# PHB1 – Prohibitin 1 in Bos taurus

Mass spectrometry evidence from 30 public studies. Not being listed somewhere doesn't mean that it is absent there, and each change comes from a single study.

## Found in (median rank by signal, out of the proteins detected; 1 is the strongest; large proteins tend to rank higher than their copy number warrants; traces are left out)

embryo [no. 50 of 1700 (1 study)]
blastocyst [no. 82 of 2200 (2 studies, 66 to 98)]
8-12 cell embryo [no. 79 of 1600 (1 study)]
4-6 cell embryo [no. 86 of 1600 (1 study)]
cumulus cells [no. 160 of 2100 (1 study)]
granulosa cells [no. 250 of 4100 (1 study)]
MDBK cells (Bos taurus with Caprine alphaherpesvirus 1) [no. 230 of 3100 (1 study)]
kidney [no. 310 of 5200 (1 study)]
testis [no. 290 of 4400 (1 study)]
MDBK cells [no. 260 of 3100 (1 study)]
sperm [no. 240 of 1700 (3 studies, 220 to 240)]
endometrial epithelial cells [no. 260 of 1700 (1 study)]
milk somatic cells [no. 280 of 1500 (1 study)]
rumen epithelium [no. 400 of 3000 (1 study)]
cerebral cortex [no. 270 of 1200 (1 study)]
arcuate nucleus [no. 540 of 4300 (1 study)]
anterior pituitary [no. 520 of 3800 (1 study)]
oocytes [no. 230 of 700 (2 studies, 150 to 300)]
peripheral blood lymphocytes [no. 370 of 1900 (1 study)]
corpus luteum [no. 400 of 1700 (1 study)]
skeletal muscle [no. 410 of 940 (1 study)]
myoblasts [no. 1100 of 4800 (1 study)]
longissimus thoracis muscle [no. 420 of 600 (1 study)]

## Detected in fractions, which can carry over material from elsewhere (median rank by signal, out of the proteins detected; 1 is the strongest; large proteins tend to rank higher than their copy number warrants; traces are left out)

heart, mitochondria [no. 78 of 3500 (1 study)]
retinal rod outer segment discs, membranes [no. 71 of 380 (1 study)]
liver, membranes [no. 170 of 1000 (1 study)]
rod outer segments, membranes [no. 410 of 2900 (1 study)]
lens cortex, insoluble fraction [no. 270 of 1200 (1 study)]
endometrium, decellularized extracellular matrix [no. 440 of 1900 (1 study)]
oviduct, decellularized extracellular matrix [no. 500 of 2500 (1 study)]
ovarian cortex, decellularized extracellular matrix [no. 540 of 1900 (1 study)]

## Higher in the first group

conventional differentiation medium vs undifferentiated myoblasts in myoblast medium, in primary bovine myoblast lines derived from skeletal muscle and expanded in culture: 1.8-fold (n=2)

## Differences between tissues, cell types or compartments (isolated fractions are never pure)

outer cortex region 1 vs outer cortex region 2, in insoluble fraction of lens cortex fiber cells from bovine lenses: 2.1-fold lower (n=4)